Gallus gallus CHUK, Inhibitor of nuclear factor kappa-B kinase subunit alpha

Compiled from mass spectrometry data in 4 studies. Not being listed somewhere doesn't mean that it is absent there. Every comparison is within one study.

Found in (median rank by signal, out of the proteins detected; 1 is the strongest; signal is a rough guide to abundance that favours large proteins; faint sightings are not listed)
bursa of Fabricius (Gallus gallus with Reticuloendotheliosis virus); #2100 of 5600 (1 study)
brain; #2300 of 6300 (1 study)
DT40 cells; #2500 of 6100 (1 study)
DF-1 cells; #1700 of 2800 (1 study)